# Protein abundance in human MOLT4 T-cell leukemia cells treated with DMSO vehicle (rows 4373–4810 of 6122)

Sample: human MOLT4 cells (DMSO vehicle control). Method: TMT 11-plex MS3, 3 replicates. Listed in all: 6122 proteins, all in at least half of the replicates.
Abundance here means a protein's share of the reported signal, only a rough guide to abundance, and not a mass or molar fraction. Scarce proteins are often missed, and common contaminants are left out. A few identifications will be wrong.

4373. ZNHIT6 | 8.9 ppm
4374. WWOX | 8.8 ppm
4375. MARF1 | 8.8 ppm
4376. CCDC137 | 8.8 ppm
4377. TTC39A | 8.8 ppm
4378. CABLES2 | 8.8 ppm
4379. MRPL50 | 8.8 ppm
4380. UBE3C | 8.7 ppm
4381. ARPC5L | 8.7 ppm
4382. HUS1 | 8.7 ppm
4383. AP1S2 | 8.7 ppm
4384. VPS35L | 8.7 ppm
4385. ELOVL5 | 8.7 ppm
4386. ZNHIT2 | 8.7 ppm
4387. TMEM14C | 8.7 ppm
4388. SEC62 | 8.7 ppm
4389. PRR3 | 8.7 ppm
4390. PPP4R1 | 8.6 ppm
4391. CAMK2D | 8.6 ppm
4392. TRAPPC1 | 8.6 ppm
4393. MRPL55 | 8.6 ppm
4394. FLAD1 | 8.6 ppm
4395. PLEKHA7 | 8.6 ppm
4396. MMS22L | 8.6 ppm
4397. DUS2 | 8.6 ppm
4398. ZBTB24 | 8.6 ppm
4399. ZNF609 | 8.5 ppm
4400. CCDC91 | 8.5 ppm
4401. ZFYVE19 | 8.5 ppm
4402. LHPP | 8.5 ppm
4403. PEA15 | 8.5 ppm
4404. TAPT1 | 8.5 ppm
4405. LAMTOR3 | 8.4 ppm
4406. RNPC3 | 8.4 ppm
4407. ARAF | 8.4 ppm
4408. USP25 | 8.4 ppm
4409. WASF1 | 8.4 ppm
4410. TBC1D10C | 8.4 ppm
4411. CCDC117 | 8.4 ppm
4412. ABHD16A | 8.4 ppm
4413. EARS2 | 8.4 ppm
4414. TRAPPC12 | 8.4 ppm
4415. TUBGCP4 | 8.3 ppm
4416. PARG | 8.3 ppm
4417. POU3F2/POU3F3 | 8.3 ppm
4418. CDC34 | 8.3 ppm
4419. TFB2M | 8.3 ppm
4420. HMG20B | 8.3 ppm
4421. LRRFIP2 | 8.3 ppm
4422. CHD7 | 8.3 ppm
4423. LDB1 | 8.2 ppm
4424. AKNA | 8.2 ppm
4425. ACTR8 | 8.2 ppm
4426. GET4 | 8.2 ppm
4427. MRPS33 | 8.2 ppm
4428. PHKG2 | 8.2 ppm
4429. MTMR14 | 8.2 ppm
4430. MED27 | 8.2 ppm
4431. C19orf25 | 8.2 ppm
4432. SAMSN1 | 8.2 ppm
4433. BLVRB | 8.2 ppm
4434. FYCO1 | 8.1 ppm
4435. EMSY | 8.1 ppm
4436. TRAPPC9 | 8.1 ppm
4437. YIPF3 | 8.1 ppm
4438. ACOX3 | 8.1 ppm
4439. SGTB | 8.1 ppm
4440. GMIP | 8.1 ppm
4441. TACO1 | 8.1 ppm
4442. AGPAT1 | 8.1 ppm
4443. DHX57 | 8.1 ppm
4444. NOMO1 | 8.1 ppm
4445. MAN1A2 | 8.1 ppm
4446. CXXC1 | 8.1 ppm
4447. DDHD2 | 8 ppm
4448. TMEM128 | 8 ppm
4449. MRPS12 | 8 ppm
4450. TAF6L | 8 ppm
4451. RASA1 | 8 ppm
4452. VKORC1 | 8 ppm
4453. NXN | 8 ppm
4454. GPAT4 | 8 ppm
4455. POP4 | 8 ppm
4456. ZNRD2 | 8 ppm
4457. INPP5B | 8 ppm
4458. C9orf40 | 8 ppm
4459. B3GLCT | 8 ppm
4460. ERICH1 | 8 ppm
4461. LRCH1 | 8 ppm
4462. LENG1 | 8 ppm
4463. ATP2C1 | 8 ppm
4464. LPIN1 | 8 ppm
4465. NDUFAF5 | 8 ppm
4466. TXNL4B | 8 ppm
4467. PRR11 | 8 ppm
4468. TRIM4 | 8 ppm
4469. NADSYN1 | 7.9 ppm
4470. MAML1 | 7.9 ppm
4471. RNF220 | 7.9 ppm
4472. CTTNBP2NL | 7.9 ppm
4473. SELL | 7.9 ppm
4474. SEPTIN5 | 7.9 ppm
4475. FDX2 | 7.9 ppm
4476. HEATR6 | 7.9 ppm
4477. HERC1 | 7.9 ppm
4478. SPAG1 | 7.9 ppm
4479. SCAPER | 7.9 ppm
4480. LPCAT3 | 7.9 ppm
4481. GALM | 7.9 ppm
4482. NDUFAF1 | 7.9 ppm
4483. INPP5K | 7.9 ppm
4484. OAS2 | 7.9 ppm
4485. RPP40 | 7.8 ppm
4486. TRIM65 | 7.8 ppm
4487. RAB3IP | 7.8 ppm
4488. POGK | 7.8 ppm
4489. ZFAND1 | 7.8 ppm
4490. MSL3 | 7.8 ppm
4491. QNG1 | 7.8 ppm
4492. TBCC | 7.8 ppm
4493. FBXO45 | 7.8 ppm
4494. PXK | 7.8 ppm
4495. RABEPK | 7.8 ppm
4496. DSCC1 | 7.8 ppm
4497. USP1 | 7.7 ppm
4498. BAZ2A | 7.7 ppm
4499. TRIM22 | 7.7 ppm
4500. FRA10AC1 | 7.7 ppm
4501. TOR1B | 7.7 ppm
4502. ATM | 7.7 ppm
4503. NOL12 | 7.7 ppm
4504. ZNF644 | 7.7 ppm
4505. MRPL51 | 7.7 ppm
4506. XPC | 7.6 ppm
4507. TSTD1 | 7.6 ppm
4508. FKBP11 | 7.6 ppm
4509. SYNGR1 | 7.6 ppm
4510. FAT1 | 7.6 ppm
4511. PACS1 | 7.6 ppm
4512. LYPLAL1 | 7.6 ppm
4513. ALG6 | 7.5 ppm
4514. NBEAL2 | 7.5 ppm
4515. GPCPD1 | 7.5 ppm
4516. CGN | 7.5 ppm
4517. PHACTR4 | 7.5 ppm
4518. MRM3 | 7.5 ppm
4519. SIRT5 | 7.5 ppm
4520. CENPP | 7.5 ppm
4521. PPP1R35 | 7.5 ppm
4522. AKR1C3/AKR1C1/AKR1C2/… | 7.5 ppm
4523. YRDC | 7.5 ppm
4524. NKIRAS2 | 7.5 ppm
4525. STX6 | 7.5 ppm
4526. ZNF512 | 7.5 ppm
4527. UBR1 | 7.5 ppm
4528. SORL1 | 7.5 ppm
4529. ZBTB1 | 7.5 ppm
4530. MICOS10 | 7.5 ppm
4531. ELP4 | 7.5 ppm
4532. MANBA | 7.4 ppm
4533. CLCN3 | 7.4 ppm
4534. ZFYVE1 | 7.4 ppm
4535. CHD6 | 7.4 ppm
4536. ZDHHC20 | 7.4 ppm
4537. TRAF6 | 7.4 ppm
4538. PPP3CA | 7.4 ppm
4539. INPPL1 | 7.4 ppm
4540. SNUPN | 7.4 ppm
4541. BARD1 | 7.4 ppm
4542. CLP1 | 7.3 ppm
4543. BCAS3 | 7.3 ppm
4544. EPHB6 | 7.3 ppm
4545. LIN52 | 7.3 ppm
4546. UIMC1 | 7.3 ppm
4547. PAXX | 7.3 ppm
4548. RALGAPB | 7.3 ppm
4549. TMF1 | 7.3 ppm
4550. MED10 | 7.3 ppm
4551. DNAJB2 | 7.3 ppm
4552. TMED1 | 7.3 ppm
4553. GPATCH11 | 7.3 ppm
4554. USP16 | 7.3 ppm
4555. SLC39A8 | 7.3 ppm
4556. BABAM2 | 7.3 ppm
4557. RP9 | 7.3 ppm
4558. ATR | 7.3 ppm
4559. FIGNL1 | 7.3 ppm
4560. LGMN | 7.3 ppm
4561. MT-ND4 | 7.3 ppm
4562. BMP2K | 7.2 ppm
4563. ABI2 | 7.2 ppm
4564. UCK1 | 7.2 ppm
4565. C1orf174 | 7.2 ppm
4566. DGUOK | 7.2 ppm
4567. RYBP | 7.2 ppm
4568. CCNL1 | 7.1 ppm
4569. WRAP53 | 7.1 ppm
4570. PLOD1 | 7.1 ppm
4571. AVL9 | 7.1 ppm
4572. TTC33 | 7.1 ppm
4573. CLEC16A | 7.1 ppm
4574. PCYT1B | 7.1 ppm
4575. SPART | 7.1 ppm
4576. MAPKAPK3 | 7.1 ppm
4577. METTL17 | 7.1 ppm
4578. PPCS | 7.1 ppm
4579. ELMOD2 | 7 ppm
4580. MLH1 | 7 ppm
4581. GALNS | 7 ppm
4582. CDK2AP1/CDK2AP2 | 7 ppm
4583. FAM120B | 7 ppm
4584. CCDC88C | 7 ppm
4585. ISCA1 | 7 ppm
4586. MAP3K7 | 7 ppm
4587. C18orf32 | 7 ppm
4588. EVI2B | 7 ppm
4589. TADA1 | 7 ppm
4590. KDM5C | 7 ppm
4591. FUT8 | 6.9 ppm
4592. NMNAT1 | 6.9 ppm
4593. COMMD5 | 6.9 ppm
4594. SQLE | 6.9 ppm
4595. FPGS | 6.9 ppm
4596. TMEM68 | 6.9 ppm
4597. CEP135 | 6.9 ppm
4598. PAN2 | 6.9 ppm
4599. CXorf38 | 6.9 ppm
4600. CIAO2A | 6.8 ppm
4601. CKS2 | 6.8 ppm
4602. LIPE | 6.8 ppm
4603. SCO2 | 6.8 ppm
4604. PAN3 | 6.8 ppm
4605. BRAT1 | 6.8 ppm
4606. ZYG11B | 6.8 ppm
4607. RBX1 | 6.8 ppm
4608. ZFAND6 | 6.8 ppm
4609. RAB4A | 6.8 ppm
4610. CNOT4 | 6.8 ppm
4611. SMYD2 | 6.8 ppm
4612. MRPL57 | 6.8 ppm
4613. SPG7 | 6.8 ppm
4614. PLEKHM2 | 6.8 ppm
4615. RABL2B/RABL2A | 6.8 ppm
4616. THAP12 | 6.8 ppm
4617. NECAP1 | 6.8 ppm
4618. TRAPPC6B | 6.8 ppm
4619. FBXO4 | 6.8 ppm
4620. JPH1 | 6.8 ppm
4621. USP28 | 6.7 ppm
4622. PHF20 | 6.7 ppm
4623. UAP1L1 | 6.7 ppm
4624. SP110 | 6.7 ppm
4625. DNMBP | 6.7 ppm
4626. PLEKHO1 | 6.7 ppm
4627. CDK7 | 6.7 ppm
4628. AUP1 | 6.7 ppm
4629. ASCC1 | 6.7 ppm
4630. RUSF1 | 6.7 ppm
4631. WDR45 | 6.7 ppm
4632. IL2RG | 6.7 ppm
4633. WWC3 | 6.6 ppm
4634. DNMT3B | 6.6 ppm
4635. TASP1 | 6.6 ppm
4636. TRMT61B | 6.6 ppm
4637. DEGS1 | 6.6 ppm
4638. GATB | 6.6 ppm
4639. GAA | 6.6 ppm
4640. TJP2 | 6.6 ppm
4641. MTCL3 | 6.6 ppm
4642. LANCL2 | 6.6 ppm
4643. CNPY4 | 6.6 ppm
4644. ENDOG | 6.6 ppm
4645. RALGAPA1 | 6.6 ppm
4646. KAT2A | 6.5 ppm
4647. CBLL1 | 6.5 ppm
4648. NEXN | 6.5 ppm
4649. BAG3 | 6.5 ppm
4650. METTL5 | 6.5 ppm
4651. PIK3CG | 6.5 ppm
4652. CHD3 | 6.5 ppm
4653. COA6 | 6.5 ppm
4654. RFT1 | 6.5 ppm
4655. NR2C2 | 6.5 ppm
4656. NKAP/NKAPL | 6.5 ppm
4657. SMG6 | 6.5 ppm
4658. KIAA2013 | 6.5 ppm
4659. VTI1B | 6.5 ppm
4660. STX16 | 6.5 ppm
4661. ADGRE5 | 6.5 ppm
4662. TAB2 | 6.4 ppm
4663. MRPL35 | 6.4 ppm
4664. SDR39U1 | 6.4 ppm
4665. PCMTD1 | 6.4 ppm
4666. RB1CC1 | 6.4 ppm
4667. RNF5 | 6.4 ppm
4668. GOLGA7 | 6.4 ppm
4669. RAD51C | 6.4 ppm
4670. TTC7A | 6.4 ppm
4671. SV2A | 6.4 ppm
4672. C11orf68 | 6.4 ppm
4673. YJU2 | 6.4 ppm
4674. MAZ | 6.4 ppm
4675. FNTB | 6.4 ppm
4676. OXNAD1 | 6.4 ppm
4677. DYNLT1 | 6.4 ppm
4678. DPAGT1 | 6.3 ppm
4679. CNTRL | 6.3 ppm
4680. OSGEPL1 | 6.3 ppm
4681. EBP | 6.3 ppm
4682. FXR2 | 6.3 ppm
4683. CAMLG | 6.3 ppm
4684. CDK17 | 6.3 ppm
4685. RASSF5 | 6.3 ppm
4686. STARD9 | 6.3 ppm
4687. WDR37 | 6.3 ppm
4688. CCDC59 | 6.3 ppm
4689. NDUFB8 | 6.3 ppm
4690. LRRC14 | 6.2 ppm
4691. RAD1 | 6.2 ppm
4692. ACP2 | 6.2 ppm
4693. TAF1/TAF1L | 6.2 ppm
4694. CYB5R1 | 6.2 ppm
4695. CCDC7/ENOX1/MCM10 | 6.2 ppm
4696. DMXL1 | 6.2 ppm
4697. ISYNA1 | 6.2 ppm
4698. MT-ND1 | 6.2 ppm
4699. MAN2B1 | 6.2 ppm
4700. POT1 | 6.2 ppm
4701. NAT14 | 6.2 ppm
4702. MAP3K4 | 6.1 ppm
4703. NUFIP1 | 6.1 ppm
4704. MTM1 | 6.1 ppm
4705. RAPGEF1 | 6.1 ppm
4706. PAPOLG | 6.1 ppm
4707. BET1L | 6.1 ppm
4708. STON2 | 6.1 ppm
4709. TBC1D24 | 6.1 ppm
4710. ACP6 | 6.1 ppm
4711. RDH14 | 6.1 ppm
4712. CENPO | 6.1 ppm
4713. BST2 | 6.1 ppm
4714. BRPF1 | 6.1 ppm
4715. MFF | 6.1 ppm
4716. STMN3 | 6 ppm
4717. WDFY1 | 6 ppm
4718. RPP25L | 6 ppm
4719. OTUD4 | 6 ppm
4720. ALDH2 | 6 ppm
4721. RASA3 | 6 ppm
4722. CD81 | 6 ppm
4723. NQO2 | 6 ppm
4724. F11R | 6 ppm
4725. CLSTN1 | 6 ppm
4726. TIMM8A | 6 ppm
4727. ZFP91 | 6 ppm
4728. RBM23 | 5.9 ppm
4729. ZNF451 | 5.9 ppm
4730. ZNF318 | 5.9 ppm
4731. DNAJB12 | 5.9 ppm
4732. MTHFR | 5.9 ppm
4733. ZBTB8OS | 5.9 ppm
4734. DPH2 | 5.9 ppm
4735. TRMT13 | 5.9 ppm
4736. ZMIZ2 | 5.9 ppm
4737. WASHC2A | 5.9 ppm
4738. GET1 | 5.9 ppm
4739. NEO1 | 5.9 ppm
4740. ARL6 | 5.8 ppm
4741. ANKRD54 | 5.8 ppm
4742. TUBGCP5 | 5.8 ppm
4743. S100A11 | 5.8 ppm
4744. ING3 | 5.8 ppm
4745. ING4 | 5.8 ppm
4746. SHPRH | 5.8 ppm
4747. GTF2H2C/GTF2H2 | 5.8 ppm
4748. ATL2 | 5.8 ppm
4749. MACO1 | 5.8 ppm
4750. FAM221A | 5.8 ppm
4751. TRADD | 5.8 ppm
4752. JADE1 | 5.8 ppm
4753. SNX15 | 5.8 ppm
4754. HECTD3 | 5.8 ppm
4755. RABIF | 5.7 ppm
4756. ERLEC1 | 5.7 ppm
4757. MED29 | 5.7 ppm
4758. UBE2E1 | 5.7 ppm
4759. MT-ND5 | 5.7 ppm
4760. MTRES1 | 5.7 ppm
4761. FASTKD3 | 5.7 ppm
4762. CEP350 | 5.7 ppm
4763. ZMYND8 | 5.7 ppm
4764. MCEE | 5.7 ppm
4765. HTRA2 | 5.7 ppm
4766. MTO1 | 5.6 ppm
4767. CCDC90B | 5.6 ppm
4768. HINT3 | 5.6 ppm
4769. EDEM3 | 5.6 ppm
4770. GNPDA2 | 5.6 ppm
4771. RBM7 | 5.6 ppm
4772. DVL2 | 5.6 ppm
4773. DSG2 | 5.6 ppm
4774. TCEANC2 | 5.6 ppm
4775. DHX34 | 5.6 ppm
4776. SSH2 | 5.6 ppm
4777. SIRT1 | 5.6 ppm
4778. ZNF292 | 5.6 ppm
4779. MORF4L2 | 5.6 ppm
4780. SEPTIN3 | 5.6 ppm
4781. RAB23 | 5.6 ppm
4782. PRKD2 | 5.6 ppm
4783. SLC35F2 | 5.6 ppm
4784. NR2C2AP | 5.6 ppm
4785. NRM | 5.5 ppm
4786. ZKSCAN8 | 5.5 ppm
4787. NPC2 | 5.5 ppm
4788. AP4E1 | 5.5 ppm
4789. LBH | 5.5 ppm
4790. NUDCD3 | 5.5 ppm
4791. BRCA1 | 5.5 ppm
4792. TENM2 | 5.5 ppm
4793. PCYOX1L | 5.5 ppm
4794. VMA12 | 5.5 ppm
4795. RRP36 | 5.5 ppm
4796. ERGIC3 | 5.5 ppm
4797. ENOSF1 | 5.5 ppm
4798. CLCC1 | 5.5 ppm
4799. IFT20 | 5.5 ppm
4800. MTIF3 | 5.5 ppm
4801. NUP42 | 5.5 ppm
4802. CDK13 | 5.5 ppm
4803. GCH1 | 5.5 ppm
4804. ACTR6 | 5.4 ppm
4805. CCR9 | 5.4 ppm
4806. ELF2 | 5.4 ppm
4807. POLK | 5.4 ppm
4808. RCOR2 | 5.4 ppm
4809. WDCP | 5.4 ppm
4810. RANGRF | 5.4 ppm